Semi-polar metabolites in sham-operated mouse kidney (negative-ion LC-MS)

These kidneys come from mice that had sham abdominal surgery and water by gavage, collected 24 hours after surgery following PBS perfusion. Extracts were analysed by reversed-phase LC-MS in negative ion mode, which favours organic acids, sugars and nucleosides.

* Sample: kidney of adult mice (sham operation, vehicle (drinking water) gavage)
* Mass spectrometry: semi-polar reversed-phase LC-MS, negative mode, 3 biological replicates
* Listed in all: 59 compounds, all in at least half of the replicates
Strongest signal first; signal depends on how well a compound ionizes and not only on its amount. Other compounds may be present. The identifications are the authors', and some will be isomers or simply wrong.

* Lactic acid
* Galactonic acid or Gluconic acid
* Valylphenylalanine
* Taurine
* Glucuronic acid
* Pantothenic acid
* Xanthine
* Malic acid
* Xanthosine
* Phenylacetylglycine
* 4-Phenolsulfonic acid
* Hexose
* Uridine
* Arginine
* Uracil
* Phosphoribosyl formamidocarboxamide
* 4-Methyl-2-oxovaleric acid
* Serine
* Pyruvic acid
* Hexanoylglycine
* Threonic acid
* Aspartylphenylalanine
* Pentose
* Hippuric acid
* 3-Methyl-2-oxovaleric acid
* Glycylleucine
* Succinic acid
* Gluconolactone
* Tyrosine
* Uric acid
* Ascorbic acid 2-sulfate
* 2-Aminobutyric acid or N,N-Dimethylglycine
* N-Acetylmethionine
* 4-Hydroxybenzaldehyde
* cis-Aconitic acid
* Thymidine
* 2-Oxoglutaric acid
* Allantoin
* Ribulose 5-phosphate
* Isovalerylglycine
* Glyceric acid
* 2-Aminoadipic acid
* Cysteine
* Isocitric acid
* Pimelic acid or 3-Methyladipic acid
* Fumaric acid
* N-Acetylneuraminic acid
* Phosphoenolpyruvic acid
* Deoxyuridine
* Ethylmalonic acid or Glutaric acid
* N-Acetylphenylalanine
* Indoxyl sulfate
* Orotidine
* 4-Pyridoxic acid
* Deoxyinosine
* UMP
* Glyoxylic acid
* Itaconic acid
* 4,8-Dihydroxyquinoline-2-carboxylic acid

Lactate, taurine and malate are among the most prominent anions, as expected for kidney tissue. The purine catabolites xanthine and uric acid are detected, along with allantoin, which mice make from urate with uricase.